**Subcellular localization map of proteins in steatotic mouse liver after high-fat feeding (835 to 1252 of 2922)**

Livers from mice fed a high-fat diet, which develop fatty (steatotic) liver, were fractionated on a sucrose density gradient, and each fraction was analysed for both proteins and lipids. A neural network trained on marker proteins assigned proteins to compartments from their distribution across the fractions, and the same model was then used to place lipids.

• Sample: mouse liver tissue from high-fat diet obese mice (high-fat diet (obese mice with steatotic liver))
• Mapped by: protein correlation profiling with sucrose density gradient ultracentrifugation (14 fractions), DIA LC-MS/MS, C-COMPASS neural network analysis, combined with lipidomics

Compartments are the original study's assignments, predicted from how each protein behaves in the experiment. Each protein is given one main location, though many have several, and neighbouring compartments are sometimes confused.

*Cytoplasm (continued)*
Cytosolic Fe-S cluster assembly factor NUBP2 (Nubp2); Nuclear casein kinase and cyclin-dependent kinase substrate 1 (Nucks1); Nuclear migration protein nudC (Nudc); Uridine diphosphate glucose pyrophosphatase NUDT14 (Nudt14); U8 snoRNA-decapping enzyme (Nudt16); 8-oxo-dGDP phosphatase NUDT18 (Nudt18); Bis(5'-nucleosyl)-tetraphosphatase [asymmetrical] (Nudt2); Diphosphoinositol polyphosphate phosphohydrolase 2 (Nudt4); ADP-sugar pyrophosphatase (Nudt5): UniProt gives nucleus; ADP-ribose pyrophosphatase, mitochondrial (Nudt9): UniProt gives mitochondrion; Nuclear transport factor 2 (Nutf2); ADP-ribose glycohydrolase OARD1 (Oard1): UniProt gives nucleus and nucleoplasm; Inositol polyphosphate 5-phosphatase OCRL (Ocrl); Protein O-GlcNAcase (Oga); Opioid growth factor receptor (Ogfr); Obg-like ATPase 1 (Ola1); 5-oxoprolinase (Oplah); Optineurin (Optn); Olfactory receptor (Or8s16); Oxysterol-binding protein 1 (Osbp); Oxysterol-binding protein-related protein 1 (Osbpl1a): UniProt gives late endosome.
Oxysterol-binding protein-related protein 2 (Osbpl2); Oxysterol-binding protein (Osbpl9); Osteoclast-stimulating factor 1 (Ostf1); Ubiquitin thioesterase OTUB1 (Otub1); Ubiquitin thioesterase otulin (Otulin); Esterase OVCA2 (Ovca2); Serine/threonine-protein kinase OSR1 (Oxsr1); Protein kinase C and casein kinase substrate in neurons protein 2 (Pacsin2); Platelet-activating factor acetylhydrolase IB subunit beta (Pafah1b1); Platelet-activating factor acetylhydrolase IB subunit alpha2 (Pafah1b2); Phenylalanine-4-hydroxylase (Pah); Bifunctional phosphoribosylaminoimidazole carboxylase/phosphoribosylaminoimidazole succinocarboxamide synthetase (Paics); Serine/threonine-protein kinase PAK 2 (Pak2); Paladin (Pald1); Palmdelphin (Palmd); Pantothenate kinase 1 (Pank1); Pantothenate kinase 3 (Pank3); 4'-phosphopantetheine phosphatase (Pank4); Peroxisomal N(1)-acetyl-spermine/spermidine oxidase (Paox); Bifunctional 3'-phosphoadenosine 5'-phosphosulfate synthase 1 (Papss1); Bifunctional 3'-phosphoadenosine 5'-phosphosulfate synthase 2 (Papss2).
Parkinson disease protein 7 homolog (Park7); Protein mono-ADP-ribosyltransferase PARP10 (Parp10); Protein mono-ADP-ribosyltransferase PARP14 (Parp14); Protein mono-ADP-ribosyltransferase PARP3 (Parp3); Protein PBDC1 (Pbdc1); Phenazine biosynthesis-like domain-containing protein 2 (Pbld2); Pterin-4-alpha-carbinolamine dehydratase (Pcbd1); Poly(rC)-binding protein 1 (Pcbp1); mRNA (2'-O-methyladenosine-N(6)-)-methyltransferase (Pcif1): UniProt gives nucleus; Phosphoenolpyruvate carboxykinase, cytosolic [GTP] (Pck1); Protein-L-isoaspartate O-methyltransferase domain-containing protein 1 (Pcmtd1); Proliferating cell nuclear antigen (Pcna): UniProt gives nucleus; PEST proteolytic signal-containing nuclear protein (Pcnp): UniProt gives nucleus; Phosphatidylcholine transfer protein (Pctp); Choline-phosphate cytidylyltransferase A (Pcyt1a); Ethanolamine-phosphate cytidylyltransferase (Pcyt2); 28 kDa heat- and acid-stable phosphoprotein (Pdap1); Programmed cell death protein 5 (Pdcd5); Programmed cell death protein 6 (Pdcd6); Programmed cell death 6-interacting protein (Pdcd6ip); Phosducin-like protein (Pdcl): UniProt gives cell projection and cilium.
2',5'-phosphodiesterase 12 (Pde12): UniProt gives mitochondrion; cGMP-dependent 3',5'-cyclic phosphodiesterase (Pde2a); PDZ and LIM domain protein 1 (Pdlim1); PDZ and LIM domain protein 5 (Pdlim5); Pyridoxal-dependent decarboxylase domain-containing protein 1 (Pdxdc1); Pyridoxal kinase (Pdxk); Phosphatidylethanolamine-binding protein 1 (Pebp1); Peflin (Pef1); Xaa-Pro dipeptidase (Pepd); Peroxisomal biogenesis factor 39 (Pex39): UniProt gives peroxisome; Phosphoribosylformylglycinamidine synthase (Pfas); Prefoldin subunit 6 (Pfdn6); 6-phosphofructo-2-kinase/fructose-2,6-bisphosphatase 1 (Pfkfb1); 6-phosphofructo-2-kinase/fructose-2,6-bisphosphatase 2 (Pfkfb2); ATP-dependent 6-phosphofructokinase, liver type (Pfkl); ATP-dependent 6-phosphofructokinase, muscle type (Pfkm); ATP-dependent 6-phosphofructokinase (Pfkp); Profilin-1 (Pfn1); Profilin-3 (Pfn3); Phosphoglycerate mutase 1 (Pgam1); 6-phosphogluconate dehydrogenase, decarboxylating (Pgd).
Protein-glucosylgalactosylhydroxylysine glucosidase (Pgghg); Geranylgeranyl transferase type-1 subunit beta (Pggt1b); Phosphoglycerate kinase 1 (Pgk1); 6-phosphogluconolactonase (Pgls); Phosphoglucomutase-1 (Pgm1); Phosphopentomutase (Pgm2); Phosphoacetylglucosamine mutase (Pgm3); Glycerol-3-phosphate phosphatase (Pgp); Pyroglutamyl-peptidase 1 (Pgpep1); Phosphatase and actin regulator 4 (Phactr4); Phagosome assembly factor 1 (Phaf1); Phosphorylase b kinase regulatory subunit beta (Phkb): UniProt gives cell membrane; Phosphorylase b kinase gamma catalytic chain, liver/testis isoform (Phkg2); Phosphoethanolamine/phosphocholine phosphatase (Phospho1): UniProt gives extracellular vesicle; 14 kDa phosphohistidine phosphatase (Phpt1); Phosphoinositide 3-kinase adapter protein 1 (Pik3ap1); Phosphatidylinositol 4,5-bisphosphate 3-kinase catalytic subunit beta isoform (Pik3cb); Phosphatidylinositol 3-kinase regulatory subunit alpha (Pik3r1); Phosphoinositide 3-kinase regulatory subunit 4 (Pik3r4); Serine/threonine-protein kinase pim-1 (Pim1); Phosphatidylinositol 5-phosphate 4-kinase type-2 alpha (Pip4k2a).
Phosphatidylinositol 5-phosphate 4-kinase type-2 beta (Pip4k2b); Phosphatidylinositol 5-phosphate 4-kinase type-2 gamma (Pip4k2c); Pirin (Pir); PITH domain-containing protein 1 (Pithd1); Phosphatidylinositol transfer protein beta isoform (Pitpnb): UniProt gives Golgi and endoplasmic reticulum; Pyruvate kinase PKM (Pkm); 85/88 kDa calcium-independent phospholipase A2 (Pla2g6); Phospholipase A-2-activating protein (Plaa); 1-phosphatidylinositol 4,5-bisphosphate phosphodiesterase gamma-2 (Plcg2): UniProt gives membrane raft; Pleckstrin homology domain-containing family F member 1 (Plekhf1); Pleckstrin homology domain-containing family F member 2 (Plekhf2): UniProt gives early endosome membrane and endoplasmic reticulum; Pyridoxal phosphate homeostasis protein (Plpbp); Plastin-1 (Pls1); Phosphomannomutase 2 (Pmm2); Inactive pancreatic lipase-related protein 1 (Pnliprp1): UniProt gives secreted; Purine nucleoside phosphorylase (Pnp); Pyridoxine-5'-phosphate oxidase (Pnpo); DNA polymerase delta subunit 2 (Pold2): UniProt gives nucleus; DNA-directed RNA polymerase II subunit GRINL1A (Polr2m): UniProt gives nucleus; Ribonuclease P protein subunit p29 (Pop4): UniProt gives nucleus and nucleolus; Inorganic pyrophosphatase (Ppa1).
Amidophosphoribosyltransferase (Ppat); Phosphopantothenoylcysteine decarboxylase (Ppcdc); Phosphopantothenate--cysteine ligase (Ppcs); Serine/threonine-protein phosphatase with EF-hands 2 (Ppef2); Peptidyl-prolyl cis-trans isomerase A (Ppia); Peptidyl-prolyl cis-trans isomerase D (Ppid); Protein phosphatase 1A (Ppm1a); Protein phosphatase 1B (Ppm1b); Protein phosphatase 1F (Ppm1f); Protein phosphatase 1G (Ppm1g): UniProt gives nucleus and membrane; Protein phosphatase methylesterase 1 (Ppme1); Serine/threonine-protein phosphatase PP1-beta catalytic subunit (Ppp1cb); Protein phosphatase 1 regulatory subunit 14A (Ppp1r14a); Protein phosphatase 1 regulatory subunit 14B (Ppp1r14b); Protein phosphatase 1 regulatory subunit 21 (Ppp1r21): UniProt gives early endosome; Protein phosphatase 1 regulatory subunit 7 (Ppp1r7): UniProt gives nucleus; Serine/threonine-protein phosphatase 2A catalytic subunit alpha isoform (Ppp2ca); Serine/threonine-protein phosphatase 2A 65 kDa regulatory subunit A alpha isoform (Ppp2r1a); Serine/threonine-protein phosphatase 2A 55 kDa regulatory subunit B alpha isoform (Ppp2r2a); Serine/threonine-protein phosphatase 2A 55 kDa regulatory subunit B delta isoform (Ppp2r2d); Serine/threonine-protein phosphatase 2A 56 kDa regulatory subunit alpha isoform (Ppp2r5a).
Serine/threonine-protein phosphatase 2A 56 kDa regulatory subunit (Ppp2r5d); Serine/threonine-protein phosphatase 2A 56 kDa regulatory subunit epsilon isoform (Ppp2r5e); Protein phosphatase 3 catalytic subunit alpha (Ppp3ca); Serine/threonine-protein phosphatase 4 catalytic subunit (Ppp4c); Serine/threonine-protein phosphatase 5 (Ppp5c); Serine/threonine-protein phosphatase 6 catalytic subunit (Ppp6c); Serine/threonine-protein phosphatase 6 regulatory subunit 1 (Ppp6r1); Serine/threonine-protein phosphatase 6 regulatory subunit 2 (Ppp6r2); Peroxiredoxin-1 (Prdx1); Peroxiredoxin-2 (Prdx2); Prolyl endopeptidase (Prep); 5'-AMP-activated protein kinase catalytic subunit alpha-2 (Prkaa2); cAMP-dependent protein kinase catalytic subunit beta (Prkacb); cAMP-dependent protein kinase type I-alpha regulatory subunit (Prkar1a): UniProt gives cell membrane; Protein kinase C delta type (Prkcd); Protein kinase C iota type (Prkci); Protein arginine N-methyltransferase 3 (Prmt3); Protein arginine N-methyltransferase 5 (Prmt5); Prolyl-tRNA synthetase associated domain-containing protein 1 (Prorsd1); U4/U6 small nuclear ribonucleoprotein Prp3 (Prpf3): UniProt gives nucleus; Ribose-phosphate pyrophosphokinase 2 (Prps2).
Phosphoribosyl pyrophosphate synthase-associated protein 2 (Prpsap2); Exopolyphosphatase PRUNE1 (Prune1); Prostamide/prostaglandin F synthase (Prxl2b); Phosphoserine aminotransferase (Psat1); Proteasome subunit alpha type-1 (Psma1); Proteasome subunit alpha type-2 (Psma2); Proteasome subunit alpha type-3 (Psma3); Proteasome subunit alpha type-4 (Psma4); Proteasome subunit alpha type-5 (Psma5); Proteasome subunit alpha type-6 (Psma6); Proteasome subunit alpha type-7 (Psma7); Proteasome subunit beta type-1 (Psmb1); Proteasome subunit beta type-10 (Psmb10); Proteasome subunit beta type-2 (Psmb2); Proteasome subunit beta type-3 (Psmb3); Proteasome subunit beta type-4 (Psmb4); Proteasome subunit beta type-5 (Psmb5); Proteasome subunit beta type-6 (Psmb6); Proteasome subunit beta type-7 (Psmb7); Proteasome subunit beta type-8 (Psmb8); Proteasome subunit beta type-9 (Psmb9).
26S proteasome regulatory subunit 4 (Psmc1); 26S proteasome regulatory subunit 7 (Psmc2); 26S proteasome regulatory subunit 6A (Psmc3); 26S proteasome regulatory subunit 6B (Psmc4); 26S proteasome regulatory subunit 8 (Psmc5); 26S proteasome regulatory subunit 10B (Psmc6); 26S proteasome non-ATPase regulatory subunit 1 (Psmd1); 26S proteasome non-ATPase regulatory subunit 10 (Psmd10); 26S proteasome non-ATPase regulatory subunit 11 (Psmd11); 26S proteasome non-ATPase regulatory subunit 12 (Psmd12); 26S proteasome non-ATPase regulatory subunit 13 (Psmd13); 26S proteasome non-ATPase regulatory subunit 14 (Psmd14); 26S proteasome non-ATPase regulatory subunit 2 (Psmd2); 26S proteasome non-ATPase regulatory subunit 3 (Psmd3); 26S proteasome non-ATPase regulatory subunit 4 (Psmd4); 26S proteasome non-ATPase regulatory subunit 5 (Psmd5); 26S proteasome non-ATPase regulatory subunit 6 (Psmd6); 26S proteasome non-ATPase regulatory subunit 7 (Psmd7); 26S proteasome non-ATPase regulatory subunit 8 (Psmd8); 26S proteasome non-ATPase regulatory subunit 9 (Psmd9); Proteasome activator complex subunit 3 (Psme3).
Proteasome activator complex subunit 4 (Psme4); Proteasome inhibitor PI31 subunit (Psmf1); Proteasome assembly chaperone 1 (Psmg1); Proteasome assembly chaperone 2 (Psmg2): UniProt gives nucleus; Proteasome assembly chaperone 3 (Psmg3); Phosphoserine phosphatase (Psph); Protein prenyltransferase alpha subunit repeat containing 1 (Ptar1); Phosphatidylinositol 3,4,5-trisphosphate 3-phosphatase and dual-specificity protein phosphatase PTEN (Pten); N-acetyltaurine hydrolase (Pter); Prostaglandin reductase 1 (Ptgr1); Prostaglandin reductase 2 (Ptgr2); Parathymosin (Ptms); Serine/threonine-protein phosphatase 2A activator (Ptpa); Tyrosine-protein phosphatase non-receptor type 11 (Ptpn11); Tyrosine-protein phosphatase non-receptor type 12 (Ptpn12); Tyrosine-protein phosphatase non-receptor type 23 (Ptpn23); Tyrosine-protein phosphatase non-receptor type 6 (Ptpn6); 6-pyruvoyl tetrahydrobiopterin synthase (Pts); Pseudouridylate synthase 7 homolog (Pus7): UniProt gives nucleus; Pseudouridylate synthase PUS7L (Pus7l); Parvalbumin alpha (Pvalb).
Periodic tryptophan protein 1 homolog (Pwp1): UniProt gives nucleus and nucleolus; Apoptosis-associated speck-like protein containing a CARD (Pycard); Pyrroline-5-carboxylate reductase 3 (Pycr3); Glycogen phosphorylase, muscle form (Pygm); Uncharacterized protein C1orf50 homolog (Q5EBG8); Uncharacterized protein CXorf38 homolog (Q8C5K5); Protein C19orf12 homolog (Q8WUR0); Ester hydrolase C11orf54 homolog (Q91V76); UPF0415 protein C7orf25 homolog (Q91WD4); Mitochondrial protein C2orf69 homolog (Q9D9H8): UniProt gives mitochondrion; Glutamine--tRNA ligase (Qars1); Dihydropteridine reductase (Qdpr); Nicotinate-nucleotide pyrophosphorylase [carboxylating] (Qprt); Queuine tRNA-ribosyltransferase catalytic subunit 1 (Qtrt1); Ras-related protein Rab-11B (Rab11b); Rab GTPase-binding effector protein 1 (Rabep1); Rab GTPase-binding effector protein 2 (Rabep2); Rab5 GDP/GTP exchange factor (Rabgef1); Geranylgeranyl transferase type-2 subunit alpha (Rabggta); Geranylgeranyl transferase type-2 subunit beta (Rabggtb); Guanine nucleotide exchange factor MSS4 (Rabif).
Rab-like protein 6 (Rabl6); Ras-related C3 botulinum toxin substrate 1 (Rac1); Cell cycle checkpoint protein RAD1 (Rad1): UniProt gives nucleus; UV excision repair protein RAD23 homolog A (Rad23a): UniProt gives nucleus; UV excision repair protein RAD23 homolog B (Rad23b); RAF proto-oncogene serine/threonine-protein kinase (Raf1); GTP-binding nuclear protein Ran (Ran); Ran-binding protein 10 (Ranbp10); Ran-binding protein 3 (Ranbp3); Arginine--tRNA ligase, cytoplasmic (Rars1); RAS guanyl-releasing protein 2 (Rasgrp2); Serine hydrolase RBBP9 (Rbbp9); Ribosomal biogenesis factor (Rbis); Ribokinase (Rbks); RNA-binding protein 7 (Rbm7): UniProt gives nucleus and nucleoplasm; Retinol-binding protein 1 (Rbp1); Transcription factor p65 (Rela); RAB11-binding protein RELCH (Relch); DNA-binding protein REPIN1 (Repin1); Riboflavin kinase (Rfk); Man(5)GlcNAc(2)-PP-dolichol translocation protein RFT1 (Rft1): UniProt gives endoplasmic reticulum.
Ral guanine nucleotide dissociation stimulator-like 3 (Rgl3); Regucalcin (Rgn); RAB6A GEF compex partner 1 (Rgp1); Rhophilin-2 (Rhpn2); Chaperone Ric-8A (Ric8a); 2-iminobutanoate/2-iminopropanoate deaminase (Rida); Antiviral innate immune response receptor RIG-I (Rigi); Rab-interacting lysosomal protein (Rilp); Ras and Rab interactor 3 (Rin3); Serine/threonine-protein kinase RIO3 (Riok3); Receptor-interacting serine/threonine-protein kinase 2 (Ripk2); Regulator of MON1-CCZ1 complex (Rmc1): UniProt gives lysosome and late endosome membrane; E3 ubiquitin-protein ligase RNF114 (Rnf114); RING-type E3 ubiquitin transferase (Rnf123); E3 ubiquitin-protein ligase RNF135 (Rnf135); E3 ubiquitin-protein ligase RNF14 (Rnf14); Ribonuclease inhibitor (Rnh1); Aminopeptidase B (Rnpep): UniProt gives secreted; Rho-associated protein kinase 1 (Rock1); Replication protein A subunit (Rpa1); Replication protein A 32 kDa subunit (Rpa2): UniProt gives nucleus and pml body.
Replication protein A 14 kDa subunit (Rpa3): UniProt gives nucleus; RNA polymerase II-associated protein 1 (Rpap1): UniProt gives nucleus; Ribose-5-phosphate isomerase (Rpia); Ubiquitin-ribosomal protein eS31 fusion protein (Rps27a); Ribosomal protein S6 kinase alpha-5 (Rps6ka5): UniProt gives nucleus; Ribosomal protein S6 kinase beta-1 (Rps6kb1); Ribonucleoside-diphosphate reductase large subunit (Rrm1); RUN and FYVE domain-containing protein 1 (Rufy1): UniProt gives early endosome membrane; RUN and FYVE domain containing 3 (Rufy3); RWD domain-containing protein 2B (Rwdd2b); Protein S100 (S100a1); Protein S100-A11 (S100a11); Protein SAAL1 (Saal1): UniProt gives nucleus; SUMO-activating enzyme subunit 1 (Sae1): UniProt gives nucleus; Small COPII coat GTPase SAR1B (Sar1b); Serine--tRNA ligase, cytoplasmic (Sars1); Thialysine N-epsilon-acetyltransferase (Sat2); Selenocysteine lyase (Scly); Secernin-2 (Scrn2); Secernin-3 (Scrn3); N-terminal kinase-like protein (Scyl1).
Protein-associating with the carboxyl-terminal domain of ezrin (Scyl3); L-serine dehydratase/L-threonine deaminase (Sds); Serine dehydratase-like (Sdsl); SEC14-like protein 2 (Sec14l2); SEC14-like protein 4 (Sec14l4); Protein transport protein Sec16B (Sec16b): UniProt gives endoplasmic reticulum and Golgi; SEC24 homolog D, COPII coat complex component (Sec24d); Methanethiol oxidase (Selenbp1); Protein adenylyltransferase SelO, mitochondrial (Selenoo): UniProt gives mitochondrion; Sentrin-specific protease 8 (Senp8); Selenide, water dikinase 1 (Sephs1): UniProt gives cell membrane and nucleus; Selenide, water dikinase 2 (Sephs2); O-phosphoseryl-tRNA(Sec) selenium transferase (Sepsecs); Septin-11 (Septin11); Septin-6 (Septin6); Leukocyte elastase inhibitor A (Serpinb1a); Serpin B8 (Serpinb8); Leukocyte elastase inhibitor (Serpinb9); Histone-lysine N-methyltransferase SETMAR (Setmar): UniProt gives nucleus and chromosome; Serine/threonine-protein kinase Sgk2 (Sgk2); Small glutamine-rich tetratricopeptide repeat-containing protein alpha (Sgta).
SH2B adapter protein 1 (Sh2b1); Adapter Sh3bgrl (Sh3bgrl); SH3 domain-binding glutamic acid-rich-like protein 3 (Sh3bgrl3); Endophilin-A2 (Sh3gl1); Endophilin-B1 (Sh3glb1); Serine hydroxymethyltransferase, cytosolic (Shmt1); Sedoheptulokinase (Shpk); Protein Shroom1 (Shroom1); Shootin-1 (Shtn1); NAD-dependent protein deacetylase sirtuin-2 (Sirt2); S-phase kinase-associated protein 1 (Skp1); Probable RNA polymerase II nuclear localization protein SLC7A6OS (Slc7a6os); STE20-like serine/threonine-protein kinase (Slk); Mothers against decapentaplegic homolog 2 (Smad2); Stromal membrane-associated protein 1 (Smap1): UniProt gives cell membrane; Stromal membrane-associated protein 2 (Smap2); SWI/SNF-related matrix-associated actin-dependent regulator of chromatin subfamily A containing DEAD/H box 1 (Smarcad1): UniProt gives nucleus and chromosome; Submaxillary gland androgen-regulated protein 2, isoform alpha (Smr2): UniProt gives secreted; Histone-lysine N-methyltransferase SMYD3 (Smyd3); Protein-lysine N-trimethyltransferase SMYD5 (Smyd5); Snurportin-1 (Snupn).
Sorting nexin-1 (Snx1); Sorting nexin 12 (Snx12); Sorting nexin-2 (Snx2): UniProt gives early endosome membrane and cell projection; Sorting nexin-24 (Snx24); Sorting nexin-29 (Snx29); Sorting nexin-30 (Snx30): UniProt gives early endosome membrane; Sorting nexin-4 (Snx4): UniProt gives early endosome and early endosome membrane; Sorting nexin-5 (Snx5); Sorting nexin-6 (Snx6); Superoxide dismutase [Cu-Zn] (Sod1); Extracellular superoxide dismutase [Cu-Zn] (Sod3): UniProt gives secreted and extracellular space; Sorbitol dehydrogenase (Sord): UniProt gives mitochondrion and cell projection; Son of sevenless homolog 1 (Sos1); Ankyrin repeat domain-containing protein SOWAHC (Sowahc); C-Jun-amino-terminal kinase-interacting protein 4 (Spag9); Spartin (Spart); Striated muscle-specific serine/threonine-protein kinase (Speg); Sphingosine kinase 2 (Sphk2); Sepiapterin reductase (Spr); Steroid receptor RNA activator 1 (Sra1); SLIT-ROBO Rho GTPase-activating protein 2 (Srgap2).
Sorcin (Sri); Spermidine synthase (Srm); Serine racemase (Srr); Protein phosphatase Slingshot homolog 3 (Ssh3); Signal transducing adapter molecule 2 (Stam2); StAR-related lipid transfer protein 5 (Stard5); Signal transducer and activator of transcription (Stat1); Signal transducer and activator of transcription 3 (Stat3); Signal transducer and activator of transcription 5A (Stat5a); Signal transducer and activator of transcription 5B (Stat5b); Signal transducer and transcription activator 6 (Stat6); Stress-induced-phosphoprotein 1 (Stip1); Serine/threonine-protein kinase 38 (Stk38); Serine/threonine-protein kinase 38-like (Stk38l); Serine/threonine-protein kinase 4 (Stk4); Striatin-interacting protein 1 (Strip1); Striatin-4 (Strn4); E3 ubiquitin-protein ligase CHIP (Stub1); Syntaxin-binding protein 2 (Stxbp2); SURP and G-patch domain-containing protein 2 (Sugp2): UniProt gives nucleus; Protein SGT1 homolog (Sugt1).
Sulfotransferase 1B1 (Sult1b1); Sulfotransferase 1C2 (Sult1c2); Sulfotransferase 1 family member D1 (Sult1d1); Sulfotransferase 2A8 (Sult2a8); Sulfotransferase (Sult5a1); Transcription elongation factor SPT4-A (Supt4h1a): UniProt gives nucleus; Seminal vesicle secretory protein 5 (Svs5): UniProt gives secreted and extracellular space; Switch-associated protein 70 (Swap70); Synapse-associated protein 1 (Syap1); TGF-beta-activated kinase 1 and MAP3K7-binding protein 1 (Tab1); Transgelin (Tagln); Transgelin-2 (Tagln2); Transaldolase (Taldo1); Transport and Golgi organization 2 homolog (Tango2); Transport and Golgi organization protein 6 homolog (Tango6): UniProt gives membrane; Threonine--tRNA ligase 1, cytoplasmic (Tars1); Threonine--tRNA ligase 2, cytoplasmic (Tars3); Protein TASOR 2 (Tasor2); Tyrosine aminotransferase (Tat).